ACAA1 – Acetyl-CoA acyltransferase 1, Oryctolagus cuniculus [G1SHI0]

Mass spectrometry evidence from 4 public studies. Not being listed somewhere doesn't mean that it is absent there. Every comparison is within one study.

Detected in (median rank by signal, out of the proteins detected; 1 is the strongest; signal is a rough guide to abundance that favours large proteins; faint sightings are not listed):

  liver (Oryctolagus cuniculus with Rabbit haemorrhagic disease virus)  rank 88 of 1200 (1 study)
  liver  rank 210 of 800 (3 studies, 120 to 220)
  heart left ventricle  rank 2600 of 4300 (1 study)